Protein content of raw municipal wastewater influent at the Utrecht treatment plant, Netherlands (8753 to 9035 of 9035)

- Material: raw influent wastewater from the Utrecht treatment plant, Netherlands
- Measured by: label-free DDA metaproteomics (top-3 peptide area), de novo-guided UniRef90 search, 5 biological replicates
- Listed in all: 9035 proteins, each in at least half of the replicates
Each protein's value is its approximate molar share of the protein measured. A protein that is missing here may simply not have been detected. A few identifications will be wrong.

Id	Accession	Protein name	Matched species	Amount (ppm)	Found in
Arnit_0766	D5V2J8	malate dehydrogenase (quinone)	Arcobacter nitrofigilis	0.97	4/5
eno	A0A0U4WCU4	Enolase	Aneurinibacillus soli	0.96	5/5
A0A354DLQ7	A0A354DLQ7	phosphopyruvate hydratase		0.96	5/5
A0A8J7H822	A0A8J7H822	Elongation factor Tu		0.96	3/5
UniRef90_UPI0019197CD4	UniRef90_UPI0019197CD4	porin		0.96	4/5
N8VUX4	N8VUX4	RNA polymerase sigma factor RpoD		0.96	4/5
rpoD	V2US22	RNA polymerase sigma factor RpoD	Acinetobacter tjernbergiae	0.96	4/5
A0A145X5A1	A0A145X5A1	RNA polymerase sigma factor RpoD		0.96	4/5
AsAng_0057740	A0A915YL82	Dihydrolipoyl dehydrogenase	Aureispira anguillae	0.96	3/5
UniRef100_UPI00112F21AC	UniRef100_UPI00112F21AC	acyl carrier protein		0.96	3/5
eno_1	A0A448B6N1	Enolase	Chryseobacterium gleum	0.96	4/5
A0A2M9PC50	A0A2M9PC50	Enolase		0.96	3/5
JC965_18045	A0A7T4C2G6	Porin	Aeromonas caviae	0.95	4/5
A0A971T2V1	A0A971T2V1	Elongation factor Tu		0.95	4/5
rbr3A	A0A174ADG1	NADH peroxidase	Anaerobutyricum hallii	0.95	4/5
UniRef90_UPI001B3341D8	UniRef90_UPI001B3341D8	alkyl hydroperoxide reductase subunit C		0.95	3/5
ahpC	A0A376W128	Alkyl hydroperoxide reductase C	Escherichia coli	0.95	5/5
ahpC_2	A0A7H4MFL4	Alkyl hydroperoxide reductase C	Klebsiella variicola	0.95	5/5
UniRef90_UPI00101DFE49	UniRef90_UPI00101DFE49	alkyl hydroperoxide reductase subunit C		0.95	5/5
A0A3D5PA38	A0A3D5PA38	ABC transporter substrate-binding protein		0.95	4/5
groEL2	Q19NJ4	Chaperonin GroEL 2	Escherichia coli	0.94	3/5
UniRef90_UPI0004A6EAC4	UniRef90_UPI0004A6EAC4	transketolase		0.94	4/5
AACT_1662	A0A6M8EWD8	Peroxiredoxin	Arcobacter acticola	0.94	4/5
PTGDS	A0A6P3GW55	Prostaglandin-H2 D-isomerase	Bison bison	0.94	4/5
fusA	Q21RV5	Elongation factor G	Albidiferax ferrireducens	0.93	4/5
A0A165KPE1	A0A165KPE1	Porin		0.93	4/5
PA2634	Q9I0K4	Isocitrate lyase	Pseudomonas aeruginosa	0.93	4/5
IAB71_08530	A0A9D1P4B4	L-fucose/L-arabinose isomerase family protein	Candidatus Scatomonas pullistercoris	0.93	3/5
rplL	A0A6J4MMY4	Large ribosomal subunit protein bL12	uncultured Nocardioidaceae	0.93	4/5
A0A7T0LNS9	A0A7T0LNS9	Immunglobulin kappa chain variable region	Homo sapiens	0.93	3/5
UniRef90_UPI001EEDBB66	UniRef90_UPI001EEDBB66	methyl-accepting chemotaxis protein		0.92	5/5
pat3-k1	Q3YJS9	Probable inactive patatin-3-Kuras 1	Solanum tuberosum	0.92	4/5
UniRef90_UPI00082E4996	UniRef90_UPI00082E4996	elongation factor Tu		0.92	3/5
R5FDQ1	R5FDQ1	Pyruvate-flavodoxin oxidoreductase		0.92	3/5
UniRef100_UPI0021B5E9CF	UniRef100_UPI0021B5E9CF	major outer membrane protein		0.91	3/5
UniRef90_UPI0021B5E9CF	UniRef90_UPI0021B5E9CF	major outer membrane protein		0.91	3/5
nosZ	A0AAD0QJ30	Nitrous oxide reductase	Aliarcobacter trophiarum	0.9	5/5
AACT_2687	A0A6M8EYX9	Campylo_MOMP domain-containing protein	Arcobacter acticola	0.9	4/5
tpiA	A0A0A5MMP8	Triosephosphate isomerase	Aeromonas caviae	0.9	3/5
UniRef90_UPI00289F524E	UniRef90_UPI00289F524E	TonB-dependent receptor		0.9	4/5
AcdelDRAFT_1147	C5T2L7	Porin Gram-negative type	Acidovorax delafieldii	0.9	4/5
rpoC	A0A0J7J0H2	DNA-directed RNA polymerase subunit beta'	Chryseobacterium koreense	0.9	5/5
Arnit_1921	D5V1Z1	Isocitrate dehydrogenase	Arcobacter nitrofigilis	0.9	4/5
katA	A0A347TI33	Catalase	Malaciobacter marinus	0.89	4/5
UniRef100_UPI000C07BADB	UniRef100_UPI000C07BADB	catalase		0.89	4/5
A0A7S5EUI5	A0A7S5EUI5	IGH c2221_heavy_IGHV3-49_IGHD3-10_IGHJ3	Homo sapiens	0.89	5/5
A0A923QCB7	A0A923QCB7	Branched-chain amino acid ABC transporter substrate-binding protein		0.89	4/5
UniRef90_UPI001AED0D1D	UniRef90_UPI001AED0D1D	fumarate reductase/succinate dehydrogenase flavoprotein subunit		0.89	3/5
A0A5C8JKF5	A0A5C8JKF5	Glutamate dehydrogenase		0.89	4/5
UniRef90_UPI000C7B56DC	UniRef90_UPI000C7B56DC	BMP family protein		0.89	4/5
UniRef90_UPI00191ACC07	UniRef90_UPI00191ACC07	outer membrane protein transport protein		0.88	4/5
KRT15	P19012	Keratin, type I cytoskeletal 15	Homo sapiens	0.88	3/5
A0A2G2Q948	A0A2G2Q948	Chaperone protein DnaK		0.88	3/5
F7V6J7	F7V6J7	Ketol-acid reductoisomerase (NADP(+))		0.87	3/5
UniRef90_UPI00286F47CA	UniRef90_UPI00286F47CA	elongation factor G		0.87	3/5
katG	A0A2S7I8F2	Catalase-peroxidase	Cloacibacterium normanense	0.87	3/5
UniRef90_UPI002A97E690	UniRef90_UPI002A97E690	TPM domain-containing protein		0.87	4/5
A0A316P6S3	A0A316P6S3	Polyribonucleotide nucleotidyltransferase		0.86	4/5
B0174_02565	A0A363D3R0	O-acetylhomoserine aminocarboxypropyltransferase	Arcobacter caeni	0.86	4/5
UC35_04505	A0A127JQP0	Nitrous-oxide reductase	Ramlibacter tataouinensis	0.86	4/5
T459_15703	A0A2G2Z6W2	Cupin type-1 domain-containing protein	Capsicum annuum	0.86	5/5
UniRef90_UPI001E40B944	UniRef90_UPI001E40B944	ABC transporter substrate-binding protein		0.86	3/5
A0A9D5Q329	A0A9D5Q329	Formate--tetrahydrofolate ligase		0.85	3/5
dnaK	A0A927FH34	Chaperone protein DnaK	Limnohabitans radicicola	0.85	4/5
E7Z59_03405	A0A4S3M594	Fumarate reductase/succinate dehydrogenase flavoprotein subunit	Robertkochia marina	0.85	4/5
bmy2	N1NV64	Beta-amylase	Brachypodium distachyon	0.85	5/5
A0A143Y719	A0A143Y719	Solute-binding protein family 3/N-terminal domain-containing protein		0.84	4/5
A0A143YZB4	A0A143YZB4	Transport-associated ob type 1		0.84	3/5
eno	A0A4U5TQD0	Enolase	Mesohalobacter halotolerans	0.84	3/5
A0A9E2BTX5	A0A9E2BTX5	30S ribosomal protein S1		0.84	5/5
EVOR1521_LOCUS7592	A0AA36I2X0	phosphopyruvate hydratase	Effrenium voratum	0.84	4/5
UniRef90_UPI0021B3EC31	UniRef90_UPI0021B3EC31	flagellin		0.83	5/5
UniRef100_UPI0021B3EC31	UniRef100_UPI0021B3EC31	flagellin		0.83	5/5
F4BLS7	F4BLS7	Phosphoglycerate kinase		0.83	4/5
BTN50_1928	A0A291BBH7	Glyceraldehyde-3-phosphate dehydrogenase	Candidatus Enterovibrio altilux	0.83	4/5
UniRef100_UPI0021B54E0E	UniRef100_UPI0021B54E0E	chaperonin GroEL		0.83	3/5
UniRef90_UPI00298226AA	UniRef90_UPI00298226AA	phosphoglycerate kinase		0.83	3/5
A0A7X8EQB9	A0A7X8EQB9	Triosephosphate isomerase		0.83	5/5
A0A2E7HI45	A0A2E7HI45	Chaperonin GroEL		0.83	3/5
rpoA	A6T3H8	DNA-directed RNA polymerase subunit alpha	Janthinobacterium sp.	0.82	4/5
atpG	Q4FQ36	ATP synthase gamma chain	Psychrobacter arcticus	0.82	4/5
dnaK	A0A939H0F8	Chaperone protein DnaK	Comamonas denitrificans	0.82	3/5
A0A9E1GY47	A0A9E1GY47	Pyruvate:ferredoxin oxidoreductase		0.82	5/5
UniRef90_UPI0018785465	UniRef90_UPI0018785465	porin		0.81	4/5
rpsD	A0A4Y4D1P7	Small ribosomal subunit protein uS4	Zoogloea ramigera	0.81	3/5
A0A921CPY7	A0A921CPY7	Multifunctional fusion protein		0.81	4/5
RUM_23110	D4LFA8	Glutamate dehydrogenase	Ruminococcus champanellensis	0.81	5/5
SAMN05192589_106103	A0A1G6ULF6	Branched-chain amino acid transport system substrate-binding protein	Paracidovorax valerianellae	0.8	3/5
DW027_04185	A0A3E4NM69	Hsp20/alpha crystallin family protein	Bacteroides xylanisolvens	0.8	4/5
UniRef90_UPI00280B08E7	UniRef90_UPI00280B08E7	Hsp20/alpha crystallin family protein		0.8	4/5
fusA	A1A0T0	Elongation factor G	Bifidobacterium adolescentis	0.8	3/5
rpoA_1	A0A173XLS2	DNA-directed RNA polymerase subunit alpha	Blautia obeum	0.8	4/5
A0A1C5RBJ2	A0A1C5RBJ2	Neopullulanase		0.8	3/5
purL	A0A0K2HEF7	Phosphoribosylformylglycinamidine synthase	Phocaeicola dorei	0.79	5/5
MG293_012549	A0AAD4Y8T7	Heat shock cognate 71 kDa protein	Ovis ammon	0.79	3/5
HSPA8	P11142	Heat shock cognate 71 kDa protein	Homo sapiens	0.79	3/5
W5NPN4	W5NPN4	Heat shock cognate 71 kDa protein		0.79	3/5
UniRef90_UPI00293FAF61	UniRef90_UPI00293FAF61	pyruvate:ferredoxin (flavodoxin) oxidoreductase		0.79	3/5
UniRef90_UPI0002C865AC	UniRef90_UPI0002C865AC	Chaperone protein DnaK		0.79	4/5
G3X6I0	G3X6I0	Fc gamma binding protein		0.79	3/5
atpA	V2U846	ATP synthase subunit alpha	Acinetobacter brisouii	0.78	4/5
guaB	A0A0M6WCH6	Inosine-5'-monophosphate dehydrogenase	Roseburia faecis	0.78	4/5
A0A1S9CBE3	A0A1S9CBE3	Pyruvate phosphate dikinase		0.78	4/5
UniRef90_UPI000BA2D48E	UniRef90_UPI000BA2D48E	acetyl-CoA C-acetyltransferase		0.78	4/5
UniRef100_UPI00112F453F	UniRef100_UPI00112F453F	elongation factor G		0.77	4/5
C6X236	C6X236			0.77	5/5
tuf	A0A174BJT4	Elongation factor Tu	[Ruminococcus] torques	0.77	4/5
J1777_07665	A0A939GZV8	Amino acid ABC transporter substrate-binding protein	Comamonas denitrificans	0.76	3/5
UniRef90_UPI0026ECE51C	UniRef90_UPI0026ECE51C	chaperonin GroEL		0.76	4/5
A0A924H3J6	A0A924H3J6	DNA-directed RNA polymerase subunit		0.76	5/5
R5X0D0	R5X0D0	Large ribosomal subunit protein uL11		0.76	3/5
rplK	D4IQR3	Large ribosomal subunit protein uL11	Alistipes shahii	0.76	3/5
A0A1Y3VC20	A0A1Y3VC20	Large ribosomal subunit protein uL11		0.76	3/5
UniRef90_UPI002804BFFA	UniRef90_UPI002804BFFA	ABC transporter substrate-binding protein		0.76	3/5
R6QMJ1	R6QMJ1	Elongation factor Tu		0.75	3/5
A0A3D1KGY2	A0A3D1KGY2	60 kDa chaperonin		0.75	3/5
pgi	Q8G7I6	Glucose-6-phosphate isomerase	Bifidobacterium longum	0.74	3/5
pgk	F9D0J6	Phosphoglycerate kinase	Prevotella dentalis	0.74	3/5
A0A7X7X2A9	A0A7X7X2A9	Hydroxylamine reductase		0.74	5/5
SAMN05216249_10947	A0A1I0YCN6	Glutamate dehydrogenase	Acetitomaculum ruminis	0.74	3/5
sbpA_2	A0A173XLC4	Multiple sugar-binding periplasmic protein sbpA	Blautia obeum	0.74	3/5
pnp	A0A127JPM8	Polyribonucleotide nucleotidyltransferase	Ramlibacter tataouinensis	0.74	3/5
DI563_23325	A0A2W5PNG3	Peptidyl-prolyl cis-trans isomerase	Variovorax paradoxus	0.74	3/5
UniRef90_UPI0003F9C5D9	UniRef90_UPI0003F9C5D9	peptidylprolyl isomerase		0.74	3/5
rplL	A0A6C2CRV0	Large ribosomal subunit protein bL12	Zoogloea oleivorans	0.74	3/5
UniRef100_UPI000306BA2F	UniRef100_UPI000306BA2F	maltoporin		0.74	3/5
A0A847WJA6	A0A847WJA6	ATP synthase subunit beta		0.73	4/5
CU320_11860	A0A2H9UJI4	OmpA-like domain-containing protein	Acinetobacter pseudolwoffii	0.73	3/5
UniRef90_UPI0025EEC9AC	UniRef90_UPI0025EEC9AC	tetratricopeptide repeat protein		0.73	3/5
SAMN02745725_00131	A0A1M6A720	Flagellin	Pseudobutyrivibrio xylanivorans	0.72	4/5
A0A9D1CDI2	A0A9D1CDI2	Chaperonin GroEL		0.72	3/5
A0A425VTG5	A0A425VTG5	Pyruvate:ferredoxin (Flavodoxin) oxidoreductase		0.71	3/5
BHV79_00080	A0A1Q6IJ43	Pyruvate:ferredoxin (Flavodoxin) oxidoreductase	Bacteroides uniformis	0.71	3/5
adhE	A0A923LBA2	Aldehyde-alcohol dehydrogenase	Anaerosacchariphilus hominis	0.71	4/5
groEL	B3Y019	60 kDa chaperonin	Candidatus Rosenkranzia clausaccus	0.7	3/5
UniRef100_UPI0029AAD9DE	UniRef100_UPI0029AAD9DE	flagellin		0.7	3/5
UniRef90_UPI0029AAD9DE	UniRef90_UPI0029AAD9DE	flagellin		0.7	3/5
H0Q1X7	H0Q1X7	Nitrous-oxide reductase		0.7	3/5
A0A9E1VSF1	A0A9E1VSF1	Enolase		0.7	3/5
DTO96_100374	A0A345D8H6	Outer membrane porin protein 32	Ephemeroptericola cinctiostellae	0.7	4/5
UniRef90_UPI00054EBFD4	UniRef90_UPI00054EBFD4	acetyl-CoA C-acetyltransferase		0.69	3/5
acoD	P46368	Acetaldehyde dehydrogenase 2	Cupriavidus necator	0.69	5/5
A0A1Q6HH78	A0A1Q6HH78	Xylose isomerase		0.69	4/5
UniRef100_UPI0011DCFD66	UniRef100_UPI0011DCFD66	L-arabinose isomerase		0.69	5/5
DWY96_14360	A0A3R5Y1U2	Flagellin	Roseburia inulinivorans	0.68	4/5
RJG51_04720	A0AA96DC85	Peptidyl-prolyl cis-trans isomerase	Arcobacter sp. AZ-2023	0.68	3/5
UniRef90_UPI00262760C1	UniRef90_UPI00262760C1	DNA-directed RNA polymerase subunit beta		0.68	3/5
tuf	A0A160M6F2	Elongation factor Tu	Cytobacillus oceanisediminis	0.68	5/5
rpoC	A0A1W2C4S7	DNA-directed RNA polymerase subunit beta'	Polynucleobacter kasalickyi	0.68	4/5
Q52694	Q52694	Flagellin	Roseburia cecicola	0.67	3/5
CRV04_07245	A0A4V1LNY1	Nitrite reductase	Candidatus Marinarcus aquaticus	0.67	4/5
UniRef90_UPI000C7E4287	UniRef90_UPI000C7E4287	NADH peroxidase		0.67	3/5
CP965_05170	A0A4Q1AXV9	Fructose-bisphosphate aldolase	Halarcobacter mediterraneus	0.66	3/5
Alide2_0764	F4G714	Porin Gram-negative type	Alicycliphilus denitrificans	0.66	4/5
UniRef90_UPI0018AADB63	UniRef90_UPI0018AADB63	polyribonucleotide nucleotidyltransferase		0.66	4/5
A0A928JU91	A0A928JU91	Small ribosomal subunit protein uS2		0.65	4/5
A0A0D9V5Z5	A0A0D9V5Z5	Cupin type-1 domain-containing protein	Leersia perrieri	0.65	4/5
A0A0D9V5Z4	A0A0D9V5Z4	RING-type E3 ubiquitin transferase	Leersia perrieri	0.65	4/5
LOC101512722	A0A3Q7K771	Albumin-2-like	Cicer arietinum	0.65	5/5
A0A7S5EUW3	A0A7S5EUW3	IGH c1455_heavy_IGHV3-33_IGHD4-11_IGHJ4	Homo sapiens	0.65	4/5
A0A930F0U7	A0A930F0U7	60 kDa chaperonin		0.65	3/5
A0A928PE67	A0A928PE67	Elongation factor Tu		0.65	4/5
pnp	A0A1A7R146	Polyribonucleotide nucleotidyltransferase	Gelidibacter algens	0.64	3/5
A0A522S6P7	A0A522S6P7	Elongation factor Tu		0.64	4/5
adhE_1	A0A174L131	Aldehyde-alcohol dehydrogenase	Blautia wexlerae	0.64	3/5
adhE_4	A0A174P0C8	Aldehyde-alcohol dehydrogenase	Blautia wexlerae	0.64	3/5
F3K02_02610	A0A7Y8GU50	Porin	Hydrogenophaga aromaticivorans	0.64	4/5
lpdG	Q4FVI0	Dihydrolipoyl dehydrogenase	Psychrobacter arcticus	0.63	3/5
pyk	A0A6L8MXQ1	Pyruvate kinase	Streptococcus suis	0.62	3/5
hfq	A0A143WQX1	RNA-binding protein Hfq	Candidatus Gullanella endobia	0.62	5/5
A0A7I0NPQ4	A0A7I0NPQ4	SusC/RagA family TonB-linked outer membrane protein		0.62	5/5
gap	Q9ALW2	Glyceraldehyde-3-phosphate dehydrogenase	Streptococcus agalactiae	0.62	3/5
A0A1I6YEB3	A0A1I6YEB3	Flagellin		0.62	4/5
argH	A0A345P362	Argininosuccinate lyase	Aquirhabdus parva	0.61	4/5
argH1	A0A0W8H4T5	Argininosuccinate lyase	Acinetobacter johnsonii	0.61	4/5
UniRef90_UPI001D0EED5C	UniRef90_UPI001D0EED5C	hypothetical protein		0.61	3/5
A0A1I4CVL9	A0A1I4CVL9	Fructose-bisphosphate aldolase class II		0.61	3/5
Belba_2889	I3Z852	DUF4301 domain-containing protein	Belliella baltica	0.6	3/5
UniRef90_UPI00237DB178	UniRef90_UPI00237DB178	pyruvate kinase		0.6	3/5
GKS16_03085	A0A6L6G766	SEC10/PgrA surface exclusion domain-containing protein	Streptococcus uberis	0.59	4/5
A0A5C2GAG0	A0A5C2GAG0	IGH + IGL c85_light_IGKV1-33_IGKJ4	Homo sapiens	0.59	3/5
R6XWQ7	R6XWQ7	Nucleotidyltransferase family protein		0.59	3/5
SAMN06295900_1067	A0A1X7EM73	Respiratory nitrate reductase alpha subunit apoprotein	Trinickia caryophylli	0.59	3/5
fusA_2	A0A174HC81	Elongation factor G	Blautia obeum	0.59	4/5
DI487_04025	A0A2U8QSH4	SusC/RagA family TonB-linked outer membrane protein	Flavobacterium sediminis	0.58	5/5
rpoA	A0A3E0H548	DNA-directed RNA polymerase subunit alpha	Paraperlucidibaca baekdonensis	0.57	3/5
galE	A0A414J6K7	UDP-glucose 4-epimerase	Blautia obeum	0.55	3/5
pckA	A0A9X2EHU3	Phosphoenolpyruvate carboxykinase (ATP)	Sphingomicrobium sediminis	0.55	3/5
UniRef90_UPI002601CD3D	UniRef90_UPI002601CD3D	iron-containing alcohol dehydrogenase		0.55	3/5
AHCY	G1MTG4	Adenosylhomocysteinase	Meleagris gallopavo	0.54	3/5
D3F03_10465	A0A398CIB4	Cell surface protein	Simplicispira hankyongi	0.54	3/5
A0A7Y6E214	A0A7Y6E214	Type I glyceraldehyde-3-phosphate dehydrogenase		0.54	4/5
UniRef90_UPI0020B6B521	UniRef90_UPI0020B6B521	methylmalonyl-CoA mutase		0.54	3/5
tuf	C7NDJ5	Elongation factor Tu	Leptotrichia buccalis	0.54	3/5
nifJ	D1PRC2	Pyruvate synthase	Subdoligranulum variabile	0.54	4/5
rplA	A0A2P6AUR7	Large ribosomal subunit protein uL1	Amnimonas aquatica	0.54	3/5
oprF	I4K4T0	OmpA family protein	Pseudomonas lactis	0.53	3/5
LOC106775492	A0A1S3VIR8	Basic 7S globulin 2-like	Vigna radiata	0.53	3/5
DEO72_LG3g3148	A0A4D6LIT8	Elongation factor Tu	Vigna unguiculata	0.53	4/5
UniRef90_UPI001F3AC232	UniRef90_UPI001F3AC232	NADP-specific glutamate dehydrogenase		0.52	4/5
TanjilG_32393	F5B8V7	Conglutin alpha 2	Lupinus angustifolius	0.52	3/5
UniRef90_UPI000699BCE5	UniRef90_UPI000699BCE5	nitrate reductase catalytic subunit NapA		0.52	4/5
SAMN02910343_00957	A0A1G5VWY9	S-layer homology domain-containing protein	Allisonella histaminiformans	0.52	3/5
UniRef90_UPI002FE6D419	UniRef90_UPI002FE6D419	flagellin		0.5	3/5
rplB	A0A177LEK1	Large ribosomal subunit protein uL2	Domibacillus aminovorans	0.49	3/5
BPSY_1787	A0A087CDM9	Formate acetyltransferase	Bifidobacterium psychraerophilum	0.49	3/5
C1SCF055_LOCUS20952	A0A9P1CMT2	phosphopyruvate hydratase	Cladocopium goreaui	0.49	3/5
SAMN04487771_104515	A0A1I0H7X7	Rubrerythrin	[Clostridium] aminophilum	0.48	3/5
UniRef100_UPI00036B8CB1	UniRef100_UPI00036B8CB1	tetratricopeptide repeat protein		0.48	3/5
UniRef100_UPI00083205BF	UniRef100_UPI00083205BF	pyruvate dehydrogenase (acetyl-transferring) homodimeric type		0.47	3/5
A0A927VM47	A0A927VM47	Elongation factor Tu		0.47	4/5
A0A928F2N3	A0A928F2N3	Elongation factor G		0.47	3/5
A0A0S8H6Z4	A0A0S8H6Z4	Polyribonucleotide nucleotidyltransferase		0.47	3/5
A0A2D5SCQ6	A0A2D5SCQ6	Pyruvate phosphate dikinase		0.47	3/5
UniRef90_UPI0023E855C0	UniRef90_UPI0023E855C0	POTE ankyrin domain family member B-like		0.47	3/5
P256_01016	V2TR90	Ribonucleoside-diphosphate reductase	Acinetobacter nectaris	0.47	3/5
fusA	A0A841C8V0	Elongation factor G	Lactovum miscens	0.46	3/5
A0A927Z017	A0A927Z017	Chaperonin GroEL		0.46	3/5
fklB_3	A0A174TKY0	Peptidyl-prolyl cis-trans isomerase	Bacteroides uniformis	0.45	3/5
mdh	A0A1H8EE02	Malate dehydrogenase	Brachymonas denitrificans	0.44	3/5
A0A1H4VGZ2	A0A1H4VGZ2	Ketol-acid reductoisomerase (NADP(+))		0.44	3/5
ilvC	A0A1M5JG01	Ketol-acid reductoisomerase (NADP(+))	Flavobacterium micromati	0.44	3/5
SAMN05444350_101189	A0A1M6ACY3	Succinate dehydrogenase subunit A	Bacteroides stercorirosoris	0.43	4/5
R7JPN0	R7JPN0	Putative outer membrane protein probably involved in nutrient binding		0.42	3/5
adkII	A0A5C2HCZ4	Adenylate kinase	Arcobacter porcinus	0.42	3/5
A0A3C0ZX45	A0A3C0ZX45	3-hydroxybutyryl-CoA dehydrogenase		0.42	4/5
A0A7V8AL13	A0A7V8AL13	Pyruvate phosphate dikinase		0.42	4/5
ALDOA	A5A6I5	Fructose-bisphosphate aldolase A	Pan troglodytes	0.41	3/5
FN976_23600	A0A562ZI38	Porin	Caenimonas sedimenti	0.4	3/5
groEL	A0A198WWW5	Chaperonin GroEL	Moraxella catarrhalis	0.4	4/5
tuf	C3K2X8	Elongation factor Tu	Pseudomonas fluorescens	0.4	4/5
ISALK_07085	A0AA43XK90	Acetyl-CoA acetyltransferase	Isachenkonia alkalipeptolytica	0.4	3/5
groEL	A0A1A5XJ65	Chaperonin GroEL	Paraburkholderia tropica	0.39	3/5
UniRef90_UPI00196BB212	UniRef90_UPI00196BB212	ESPR-type extended signal peptide-containing protein		0.39	3/5
pckA	H2BX87	Phosphoenolpyruvate carboxykinase (ATP)	Gillisia limnaea	0.39	3/5
Corgl_1139	F2N862	NifU-like domain-containing protein	Coriobacterium glomerans	0.39	3/5
UniRef90_UPI0025BF8252	UniRef90_UPI0025BF8252	FKBP-type peptidyl-prolyl cis-trans isomerase		0.39	3/5
A0A6N7SJW2	A0A6N7SJW2	HPr family phosphocarrier protein		0.38	3/5
A0A1U9JN82	A0A1U9JN82	Chaperonin GroEL		0.38	3/5
UniRef90_UPI00259016F9	UniRef90_UPI00259016F9	hypothetical protein		0.38	4/5
A0A1Y5DJE7	A0A1Y5DJE7	DNA-directed RNA polymerase subunit alpha		0.38	3/5
glgP	E1GUL4	Alpha-glucan phosphorylase	Prevotella amnii	0.38	5/5
fusA	E7RZ15	Elongation factor G	Lautropia mirabilis	0.37	3/5
nifJ_1	A0A6N2ZVX7	Pyruvate:ferredoxin oxidoreductase	Clostridium paraputrificum	0.37	3/5
EXN75_09990	A0A4Y8VG31	OmpA-like domain-containing protein	Segatella hominis	0.37	3/5
SAMN05660299_00691	A0A1G9SG41	Glyceraldehyde-3-phosphate dehydrogenase	Megasphaera paucivorans	0.37	3/5
UniRef90_UPI0013795012	UniRef90_UPI0013795012	phasin family protein		0.37	3/5
A0A5C2GKC1	A0A5C2GKC1	IG c564_light_IGLV1-47_IGLJ1	Homo sapiens	0.35	3/5
UniRef90_UPI002BFB2408	UniRef90_UPI002BFB2408	porin		0.35	3/5
UniRef100_UPI00301466A3	UniRef100_UPI00301466A3	molecular chaperone DnaK		0.35	4/5
H9742_07690	A0A9D1UB47	ABC transporter substrate-binding protein	Candidatus Acetatifactor stercoripullorum	0.33	3/5
A0A930SGF3	A0A930SGF3	Elongation factor G		0.33	4/5
A0A2M8BQP5	A0A2M8BQP5	Branched chain amino acid ABC transporter substrate-binding protein		0.32	3/5
metK	A0A1B7JKA4	S-adenosylmethionine synthase	Providencia heimbachae	0.29	4/5
metK	A0A5M9REN2	S-adenosylmethionine synthase	Morganella psychrotolerans	0.29	4/5
UniRef90_UPI0023D11718	UniRef90_UPI0023D11718	dihydrodipicolinate synthase family protein		0.29	4/5
lamB	A0AAE6SMY6	Maltoporin LamB	Aeromonas media	0.29	3/5
A0A416EJA7	A0A416EJA7	Chaperone protein DnaK		0.29	3/5
A0A6N0WZU8	A0A6N0WZU8	aconitate hydratase		0.29	3/5
A0A9E1MME1	A0A9E1MME1	Formate--tetrahydrofolate ligase		0.29	3/5
ppdK	A0A174ZIP8	Pyruvate phosphate dikinase	[Eubacterium] siraeum	0.28	3/5
pnp	A0A7X7R7S2	Polyribonucleotide nucleotidyltransferase	Thauera phenolivorans	0.27	3/5
gdhA	A0A9D5R8A8	Glutamate dehydrogenase	Ructibacterium gallinarum	0.27	4/5
A0A1B3PHS5	A0A1B3PHS5	Gram-negative porin family protein		0.26	3/5
tuf	C4ZB99	Elongation factor Tu	Agathobacter rectalis	0.25	3/5
metK	W2UM38	S-adenosylmethionine synthase	Zhouia amylolytica	0.23	5/5
A0A143Z4Q0	A0A143Z4Q0	ATP-dependent zinc metalloprotease FtsH		0.22	3/5
hflB	A0A6L6GGL4	ATP-dependent zinc metalloprotease FtsH	Acinetobacter faecalis	0.22	3/5
A0A2E8T708	A0A2E8T708	Chaperonin GroEL		0.22	4/5
purB	A0A9W6B8K2	Adenylosuccinate lyase	Neptunitalea chrysea	0.22	3/5
DWW14_19975	A0A412X858	DUF4988 domain-containing protein	Bacteroides uniformis	0.22	3/5
A0A940QF77	A0A940QF77	Class II fructose-1 6-bisphosphate aldolase		0.22	3/5
CELA3B	A0A8C2Y8B7	Chymotrypsin like elastase 3B	Coturnix japonica	0.2	3/5
ZEAMMB73_Zm00001d004855	A0A1D6EHT1	Actin-7	Zea mays	0.2	3/5
UniRef90_UPI0026351EB9	UniRef90_UPI0026351EB9	malate dehydrogenase		0.19	3/5
R7J3F0	R7J3F0	Electron transfer flavoprotein alpha/beta-subunit N-terminal domain-containing protein		0.19	3/5
H8Z83_08750	A0A923S797	Acetyl-CoA acetyltransferase	Dysosmobacter segnis	0.17	3/5
rplA	A0ZZZ6	Large ribosomal subunit protein uL1	Bifidobacterium adolescentis	0.16	3/5
UniRef90_UPI00242C5C1F	UniRef90_UPI00242C5C1F	chaperonin GroEL		0.16	3/5
A0A178FZE7	A0A178FZE7	DEAD/DEAH box helicase		0.15	3/5
LOC107806500	A0A1S4BBF5	Triosephosphate isomerase chloroplastic-like	Nicotiana tabacum	0.15	3/5
A0A1H8E1Y6	A0A1H8E1Y6	Triosephosphate isomerase		0.14	3/5
purD	A0A2S1LB15	Phosphoribosylamine--glycine ligase	Flavobacterium faecale	0.14	3/5